Oryza sativa LOC_Os10g41470 60S ribosomal protein L27

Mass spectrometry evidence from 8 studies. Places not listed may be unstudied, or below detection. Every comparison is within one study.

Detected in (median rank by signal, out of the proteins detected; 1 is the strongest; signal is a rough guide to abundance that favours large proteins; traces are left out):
- shoot (Oryza sativa with Rhizoctonia solani)	#610 of 4300 (1 study)
- shoot	#720 of 4300 (1 study)
- leaf	#720 of 2900 (5 studies, 500 to 6800)
- anther	#1100 of 1700 (1 study)
- leaf (Oryza sativa with Magnaporthe oryzae)	#1300 of 2300 (1 study)
- seedling	#2800 of 4200 (1 study)

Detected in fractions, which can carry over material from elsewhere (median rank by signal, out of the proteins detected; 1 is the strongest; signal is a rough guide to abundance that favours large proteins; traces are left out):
- shoot, extracellular vesicles (Oryza sativa with Rhizoctonia solani)	#290 of 3300 (1 study)
- shoot, extracellular vesicles	#380 of 3900 (1 study)

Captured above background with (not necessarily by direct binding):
- pull-downs from native extracts of 2-week-old rice seedlings | pull-down from GPX1-overexpressing line vs wild type | quantified only in GPX1-OE (n=3)